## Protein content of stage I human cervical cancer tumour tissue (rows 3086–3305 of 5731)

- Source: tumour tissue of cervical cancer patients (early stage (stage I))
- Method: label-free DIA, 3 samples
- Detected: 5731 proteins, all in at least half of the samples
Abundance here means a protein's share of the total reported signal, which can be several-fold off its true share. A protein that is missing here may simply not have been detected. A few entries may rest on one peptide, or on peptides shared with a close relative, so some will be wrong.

| gene | protein name | amount (ppm) | found in |
| --- | --- | --- | --- |
| NSMCE3 | Non-structural maintenance of chromosomes element 3 homolog | 27 | 3/3 |
| SCAF4 | SR-related and CTD-associated factor 4 | 27 | 3/3 |
| UBTF | Nucleolar transcription factor 1 | 27 | 3/3 |
| PGM2L1 | Glucose 1,6-bisphosphate synthase | 27 | 3/3 |
| COPS4 | COP9 signalosome complex subunit 4 | 27 | 3/3 |
| HID1 | Protein HID1 | 27 | 2/3 |
| PPIE | Peptidyl-prolyl cis-trans isomerase E | 27 | 3/3 |
| TASOR | Protein TASOR | 27 | 2/3 |
| WDR81 | WD repeat-containing protein 81 | 27 | 3/3 |
| PLCD1 | 1-phosphatidylinositol 4,5-bisphosphate phosphodiesterase delta-1 | 27 | 3/3 |
| CALB2 | Calretinin | 27 | 3/3 |
| GJA1 | Gap junction alpha-1 protein | 27 | 3/3 |
| CYP2J2 | Cytochrome P450 2J2 | 27 | 2/3 |
| Mgu | Uroporphyrinogen-III synthase | 27 | 2/3 |
| CRELD2 | Protein disulfide isomerase CRELD2 | 27 | 3/3 |
| RAB32 | Ras-related protein Rab-32 | 27 | 3/3 |
| KPNA1 | Importin subunit alpha-5 | 27 | 2/3 |
| CLCA2 | Calcium-activated chloride channel regulator 2 | 27 | 2/3 |
| TBC1D15 | TBC1 domain family member 15 | 27 | 3/3 |
| GNL1 | Guanine nucleotide-binding protein-like 1 | 27 | 3/3 |
| NAGA | Alpha-N-acetylgalactosaminidase | 27 | 3/3 |
| EIF2B5 | Translation initiation factor eIF2B subunit epsilon | 27 | 3/3 |
| CD38 | ADP-ribosyl cyclase/cyclic ADP-ribose hydrolase 1 | 27 | 3/3 |
| STK3 | Serine/threonine-protein kinase 3 | 27 | 3/3 |
| DNAJC7 | DnaJ homolog subfamily C member 7 | 27 | 3/3 |
| COMMD5 | COMM domain-containing protein 5 | 27 | 3/3 |
| EMC7 | Endoplasmic reticulum membrane protein complex subunit 7 | 27 | 3/3 |
| AKT1 | RAC-alpha serine/threonine-protein kinase | 27 | 3/3 |
| TSPAN6 | Tetraspanin-6 | 27 | 3/3 |
| MICOS13 | MICOS complex subunit MIC13 | 27 | 3/3 |
| ABCF1 | ATP-binding cassette sub-family F member 1 | 27 | 3/3 |
| CUL2 | Cullin-2 | 27 | 3/3 |
| MARCHF5 | E3 ubiquitin-protein ligase MARCHF5 | 27 | 3/3 |
| NRM | Nurim | 27 | 3/3 |
| MTA1 | Metastasis-associated protein MTA1 | 27 | 3/3 |
| CHMP6 | Charged multivesicular body protein 6 | 27 | 3/3 |
| ZFYVE19 | Abscission/NoCut checkpoint regulator | 27 | 3/3 |
| IAH1 | Isoamyl acetate-hydrolyzing esterase 1 homolog | 27 | 3/3 |
| HIP1 | Huntingtin-interacting protein 1 | 27 | 3/3 |
| SIN3A | Paired amphipathic helix protein Sin3a | 27 | 3/3 |
| SACM1L | Phosphatidylinositol-3-phosphatase SAC1 | 27 | 3/3 |
| ARMT1 | Damage-control phosphatase ARMT1 | 27 | 3/3 |
| SSH3 | Protein phosphatase Slingshot homolog 3 | 27 | 3/3 |
| ACADS | Short-chain specific acyl-CoA dehydrogenase, mitochondrial | 27 | 3/3 |
| HINT3 | Adenosine 5'-monophosphoramidase HINT3 | 27 | 3/3 |
| ENSG00000105321 |  | 27 | 3/3 |
| BCL7A | B-cell CLL/lymphoma 7 protein family member A | 27 | 3/3 |
| MAP1S | Microtubule-associated protein 1S | 27 | 3/3 |
| AGPAT1 | 1-acyl-sn-glycerol-3-phosphate acyltransferase alpha | 27 | 3/3 |
| EPS8 | Epidermal growth factor receptor kinase substrate 8 | 27 | 3/3 |
| CDK11B | Cyclin-dependent kinase 11B | 27 | 3/3 |
| VAV2 | Guanine nucleotide exchange factor VAV2 | 27 | 3/3 |
| TRMT10C | tRNA methyltransferase 10 homolog C | 27 | 3/3 |
| GOLPH3L | Golgi phosphoprotein 3-like | 27 | 3/3 |
| AGK | Acylglycerol kinase, mitochondrial | 27 | 3/3 |
| ABRAXAS2 | BRISC complex subunit Abraxas 2 | 27 | 3/3 |
| MRPS27 | Small ribosomal subunit protein mS27 | 27 | 3/3 |
| PTRH2 | Peptidyl-tRNA hydrolase 2, mitochondrial | 27 | 3/3 |
| BIN1 | Myc box-dependent-interacting protein 1 | 27 | 3/3 |
| INTS11 | Integrator complex subunit 11 | 27 | 3/3 |
| TRIP6 | Thyroid receptor-interacting protein 6 | 27 | 3/3 |
| STUB1 | E3 ubiquitin-protein ligase CHIP | 27 | 3/3 |
| PLOD1 | Procollagen-lysine,2-oxoglutarate 5-dioxygenase 1 | 27 | 3/3 |
| UBE2F | NEDD8-conjugating enzyme UBE2F | 27 | 3/3 |
| HDHD5 | Haloacid dehalogenase-like hydrolase domain-containing 5 | 27 | 3/3 |
| MXRA7 | Matrix-remodeling-associated protein 7 | 27 | 3/3 |
| ENSG00000086758 |  | 27 | 2/3 |
| NUP43 | Nucleoporin Nup43 | 27 | 3/3 |
| CDC123 | Translation initiation factor eIF2 assembly protein | 26 | 2/3 |
| MAPK13 | Mitogen-activated protein kinase 13 | 26 | 3/3 |
| BCL7C | B-cell CLL/lymphoma 7 protein family member C | 26 | 3/3 |
| PPP1R12B | Protein phosphatase 1 regulatory subunit 12B | 26 | 3/3 |
| SP1 | Transcription factor Sp1 | 26 | 3/3 |
| OTC | Ornithine transcarbamylase, mitochondrial | 26 | 2/3 |
| BDH1 | D-beta-hydroxybutyrate dehydrogenase, mitochondrial | 26 | 3/3 |
| ARHGEF6 | Rho guanine nucleotide exchange factor 6 | 26 | 3/3 |
| MED30 | Mediator of RNA polymerase II transcription subunit 30 | 26 | 3/3 |
| CELF2 | CUGBP Elav-like family member 2 | 26 | 3/3 |
| NMD3 | 60S ribosomal export protein NMD3 | 26 | 3/3 |
| ADPGK | ADP-dependent glucokinase | 26 | 3/3 |
| PFAS | Phosphoribosylformylglycinamidine synthase | 26 | 3/3 |
| PNN | Pinin | 26 | 3/3 |
| ZKSCAN1 | Zinc finger protein with KRAB and SCAN domains 1 | 26 | 3/3 |
| PNPT1 | Polyribonucleotide nucleotidyltransferase 1, mitochondrial | 26 | 3/3 |
| SMC2 | Structural maintenance of chromosomes protein 2 | 26 | 3/3 |
| PHF2 | Lysine-specific demethylase PHF2 | 26 | 3/3 |
| IGKV1-17 | Immunoglobulin kappa variable 1-17 | 26 | 3/3 |
| PPP1R14A | Protein phosphatase 1 regulatory subunit 14A | 26 | 2/3 |
| GOSR1 | Golgi SNAP receptor complex member 1 | 26 | 3/3 |
| ARMC8 | Armadillo repeat-containing protein 8 | 26 | 3/3 |
| DNAJC21 | DnaJ homolog subfamily C member 21 | 26 | 3/3 |
| CTPS2 | CTP synthase 2 | 26 | 3/3 |
| SRSF4 | Serine/arginine-rich splicing factor 4 | 26 | 3/3 |
| KIF2A | Kinesin-like protein KIF2A | 26 | 3/3 |
| MMS19 | MMS19 nucleotide excision repair protein homolog | 26 | 3/3 |
| CLIC2 | Chloride intracellular channel protein 2 | 26 | 3/3 |
| EXOC4 | Exocyst complex component 4 | 26 | 3/3 |
| PPOX | Protoporphyrinogen oxidase | 26 | 3/3 |
| RUFY1 | RUN and FYVE domain-containing protein 1 | 26 | 3/3 |
| SRPK1 | SRSF protein kinase 1 | 26 | 3/3 |
| BORCS7 | BLOC-1-related complex subunit 7 | 26 | 2/3 |
| TSSC4 | U5 small nuclear ribonucleoprotein TSSC4 | 26 | 3/3 |
| UBE2E1 | Ubiquitin-conjugating enzyme E2 E1 | 26 | 3/3 |
| UBR4 | E3 ubiquitin-protein ligase UBR4 | 26 | 3/3 |
| ACBD3 | Golgi resident protein GCP60 | 26 | 3/3 |
| DCTD | Deoxycytidylate deaminase | 26 | 3/3 |
| ENSG00000138796 |  | 26 | 2/3 |
| EARS2 | Nondiscriminating glutamyl-tRNA synthetase EARS2, mitochondrial | 26 | 3/3 |
| RAB3GAP1 | Rab3 GTPase-activating protein catalytic subunit | 26 | 3/3 |
| TATDN1 | Deoxyribonuclease TATDN1 | 26 | 3/3 |
| GIT1 | ARF GTPase-activating protein GIT1 | 26 | 3/3 |
| CRNKL1 | Crooked neck-like protein 1 | 26 | 3/3 |
| PDPR | Pyruvate dehydrogenase phosphatase regulatory subunit, mitochondrial | 26 | 3/3 |
| STRBP | Spermatid perinuclear RNA-binding protein | 26 | 3/3 |
| TRIM4 | E3 ubiquitin-protein ligase TRIM4 | 26 | 3/3 |
| PDHX | Pyruvate dehydrogenase protein X component, mitochondrial | 26 | 3/3 |
| CERS2 | Ceramide synthase 2 | 26 | 2/3 |
| DIP2A | Disco-interacting protein 2 homolog A | 26 | 3/3 |
| SMAD2 | Mothers against decapentaplegic homolog 2 | 26 | 3/3 |
| BCL10 | B-cell lymphoma/leukemia 10 | 26 | 3/3 |
| NOP10 | H/ACA ribonucleoprotein complex subunit 3 | 26 | 3/3 |
| PIP4K2C | Phosphatidylinositol 5-phosphate 4-kinase type-2 gamma | 26 | 3/3 |
| MTMR14 | Phosphatidylinositol-3,5-bisphosphate 3-phosphatase MTMR14 | 26 | 2/3 |
| PLCB3 | 1-phosphatidylinositol 4,5-bisphosphate phosphodiesterase beta-3 | 26 | 3/3 |
| MFAP1 | Microfibrillar-associated protein 1 | 26 | 3/3 |
| PDE6D | Retinal rod rhodopsin-sensitive cGMP 3',5'-cyclic phosphodiesterase subunit delta | 26 | 3/3 |
| NAA30 | N-alpha-acetyltransferase 30 | 26 | 3/3 |
| P3H4 | Endoplasmic reticulum protein SC65 | 26 | 2/3 |
| PITHD1 | PITH domain-containing protein 1 | 26 | 3/3 |
| FMC1 | Protein FMC1 homolog | 26 | 2/3 |
| PPCS | Phosphopantothenate--cysteine ligase | 26 | 3/3 |
| RNF7 | RING-box protein 2 | 26 | 3/3 |
| MRPS28 | Small ribosomal subunit protein bS1m | 26 | 3/3 |
| FAM136A | Protein FAM136A | 26 | 3/3 |
| KPNA2 | Importin subunit alpha-1 | 26 | 3/3 |
| SYK | Tyrosine-protein kinase SYK | 26 | 3/3 |
| ADIPOQ | Adiponectin | 26 | 2/3 |
| GOSR2 | Golgi SNAP receptor complex member 2 | 26 | 3/3 |
| NEK7 | Serine/threonine-protein kinase Nek7 | 26 | 3/3 |
| UBQLN4 | Ubiquilin-4 | 26 | 3/3 |
| SPATS2L | SPATS2-like protein | 26 | 3/3 |
| SCEL | Sciellin | 26 | 2/3 |
| CCDC25 | Coiled-coil domain-containing protein 25 | 25 | 3/3 |
| ACSL4 | Long-chain-fatty-acid--CoA ligase 4 | 25 | 3/3 |
| MAN2B1 | Lysosomal alpha-mannosidase | 25 | 3/3 |
| SCCPDH | Saccharopine dehydrogenase-like oxidoreductase | 25 | 3/3 |
| COG7 | Conserved oligomeric Golgi complex subunit 7 | 25 | 3/3 |
| CAVIN2 | Caveolae-associated protein 2 | 25 | 2/3 |
| TBC1D9B | TBC1 domain family member 9B | 25 | 3/3 |
| GNPDA2 | Glucosamine-6-phosphate deaminase 2 | 25 | 3/3 |
| PTGES2 | Prostaglandin E synthase 2 | 25 | 3/3 |
| USP10 | Ubiquitin carboxyl-terminal hydrolase 10 | 25 | 3/3 |
| CNOT3 | CCR4-NOT transcription complex subunit 3 | 25 | 3/3 |
| LCMT1 | Leucine carboxyl methyltransferase 1 | 25 | 3/3 |
| LNPK | Endoplasmic reticulum junction formation protein lunapark | 25 | 3/3 |
| NQO1 | NAD(P)H dehydrogenase [quinone] 1 | 25 | 2/3 |
| DCTN3 | Dynactin subunit 3 | 25 | 3/3 |
| NCLN | BOS complex subunit NCLN | 25 | 3/3 |
| NAA50 | N-alpha-acetyltransferase 50 | 25 | 3/3 |
| HAAO | 3-hydroxyanthranilate 3,4-dioxygenase | 25 | 3/3 |
| POLDIP2 | Polymerase delta-interacting protein 2 | 25 | 3/3 |
| SMIM20 | Small integral membrane protein 20 | 25 | 2/3 |
| AKAP17A | A-kinase anchor protein 17A | 25 | 3/3 |
| NUDCD1 | NudC domain-containing protein 1 | 25 | 3/3 |
| PEX19 | Peroxisomal biogenesis factor 19 | 25 | 3/3 |
| MACROD1 | ADP-ribose glycohydrolase MACROD1 | 25 | 3/3 |
| DHX36 | ATP-dependent DNA/RNA helicase DHX36 | 25 | 3/3 |
| TLE5 | TLE family member 5 | 25 | 3/3 |
| UBE3A | Ubiquitin-protein ligase E3A | 25 | 3/3 |
| ANKRD17 | Ankyrin repeat domain-containing protein 17 | 25 | 3/3 |
| NCOA5 | Nuclear receptor coactivator 5 | 25 | 3/3 |
| PTPN23 | Tyrosine-protein phosphatase non-receptor type 23 | 25 | 3/3 |
| TFCP2 | Alpha-globin transcription factor CP2 | 25 | 3/3 |
| TRAF2 | TNF receptor-associated factor 2 | 25 | 3/3 |
| NFKB1 | Nuclear factor NF-kappa-B p105 subunit | 25 | 3/3 |
| PBX1 | Pre-B-cell leukemia transcription factor 1 | 25 | 3/3 |
| RAB3GAP2 | Rab3 GTPase-activating protein non-catalytic subunit | 25 | 3/3 |
| H2AC4/H2AC6/H2AC25 | Histone H2A type 1-B/E | 25 | 3/3 |
| USP48 | Ubiquitin carboxyl-terminal hydrolase 48 | 25 | 3/3 |
| PAWR | PRKC apoptosis WT1 regulator protein | 25 | 3/3 |
| CSTF1 | Cleavage stimulation factor subunit 1 | 25 | 3/3 |
| TNPO2 | Transportin-2 | 25 | 3/3 |
| FBXO3 | F-box only protein 3 | 25 | 3/3 |
| HIKESHI | Protein Hikeshi | 25 | 3/3 |
| FERMT1 | Fermitin family homolog 1 | 25 | 2/3 |
| HTRA2 | Serine protease HTRA2, mitochondrial | 25 | 3/3 |
| IGKV1D-16 | Immunoglobulin kappa variable 1D-16 | 25 | 3/3 |
| DDX24 | ATP-dependent RNA helicase DDX24 | 25 | 3/3 |
| MRPL19 | Large ribosomal subunit protein bL19m | 25 | 3/3 |
| SDF2 | Stromal cell-derived factor 2 | 25 | 3/3 |
| MTX1 | Metaxin-1 | 25 | 3/3 |
| YARS2 | Tyrosine--tRNA ligase, mitochondrial | 25 | 3/3 |
| TNS3 | Tensin-3 | 25 | 3/3 |
| GTF2F1 | General transcription factor IIF subunit 1 | 25 | 3/3 |
| GTPBP4 | GTP-binding protein 4 | 25 | 3/3 |
| RFC3 | Replication factor C subunit 3 | 25 | 3/3 |
| TPMT | Thiopurine S-methyltransferase | 25 | 3/3 |
| DNAH1 | Dynein axonemal heavy chain 1 | 25 | 2/3 |
| AKAP8L | A-kinase anchor protein 8-like | 25 | 3/3 |
| WIPF1 | WAS/WASL-interacting protein family member 1 | 25 | 3/3 |
| ACSF2 | Medium-chain acyl-CoA ligase ACSF2, mitochondrial | 25 | 3/3 |
| PPM1F | Protein phosphatase 1F | 25 | 3/3 |
| WASHC3 | WASH complex subunit 3 | 25 | 3/3 |
| FKBP15 | FK506-binding protein 15 | 25 | 3/3 |
| EHHADH | Peroxisomal bifunctional enzyme | 25 | 3/3 |
| NSDHL | Sterol-4-alpha-carboxylate 3-dehydrogenase, decarboxylating | 24 | 3/3 |
| BID | BH3-interacting domain death agonist | 24 | 3/3 |
| STIM1 | Stromal interaction molecule 1 | 24 | 3/3 |
| LSR | Lipolysis-stimulated lipoprotein receptor | 24 | 3/3 |
| PDGFRB | Platelet-derived growth factor receptor beta | 24 | 3/3 |
| HSD17B8 | (3R)-3-hydroxyacyl-CoA dehydrogenase | 24 | 3/3 |
| FDX1 | Adrenodoxin, mitochondrial | 24 | 3/3 |
| RABGGTA | Geranylgeranyl transferase type-2 subunit alpha | 24 | 3/3 |
| THOC3 | THO complex subunit 3 | 24 | 3/3 |
| LLGL1 | Lethal(2) giant larvae protein homolog 1 | 24 | 3/3 |
| STX4 | Syntaxin-4 | 24 | 3/3 |
| IGKJ1 | Immunoglobulin kappa joining 1 | 24 | 2/3 |
| GRWD1 | Glutamate-rich WD repeat-containing protein 1 | 24 | 3/3 |
| CDKN1B | Cyclin-dependent kinase inhibitor 1B | 24 | 3/3 |
| VAMP7 | Vesicle-associated membrane protein 7 | 24 | 3/3 |